Arabidopsis thaliana COQ6, Ubiquinone biosynthesis monooxygenase COQ6, mitochondrial

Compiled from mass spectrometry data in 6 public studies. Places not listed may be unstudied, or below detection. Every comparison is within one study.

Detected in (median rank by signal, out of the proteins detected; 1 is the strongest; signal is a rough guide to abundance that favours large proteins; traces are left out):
seed: rank 1400 of 7800 (1 study)
seedling: rank 3100 of 6300 (2 studies, 1500 to 4600)
whole plant: rank 6400 of 10000 (1 study)

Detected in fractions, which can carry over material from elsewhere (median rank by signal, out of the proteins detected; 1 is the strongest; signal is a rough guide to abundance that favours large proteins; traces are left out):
cell suspension culture, soluble fraction: rank 1400 of 6000 (1 study)

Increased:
seeds of Arabidopsis thaliana accession Cvi-0; imbibed (48 h) vs after-ripened seeds, monosomal fraction: 1.8× (n=3)
seeds of Arabidopsis thaliana accession Cvi-0 vs seeds of Arabidopsis thaliana accession Col-0; Cvi-0 vs Col-0, imbibed seeds, monosomal fraction: 2.5× (n=3)
seeds of Arabidopsis thaliana accession Cvi-0 vs seeds of Arabidopsis thaliana accession Col-0; Cvi-0 vs Col-0, imbibed seeds, polysomal fraction: 2.8× (n=3)

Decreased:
seeds of Arabidopsis thaliana accession Col-0; imbibed (48 h) vs freshly harvested seeds, polysomal fraction: 3× (n=3)